# RT1-CE1 (RT1 class Ia, locus A2) in Rattus norvegicus

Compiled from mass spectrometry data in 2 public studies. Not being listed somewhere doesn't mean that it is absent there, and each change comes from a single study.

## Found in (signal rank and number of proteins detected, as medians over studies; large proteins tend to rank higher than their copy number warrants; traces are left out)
  glomerulus | rank 720 of 6200 (1 study)
  kidney tubules | rank 1500 of 5900 (1 study)
  colon | rank 950 of 1800 (1 study)

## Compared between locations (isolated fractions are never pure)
  Rattus norvegicus; tubules vs glomeruli, after ex vivo perifusion: 3-fold lower (n=3)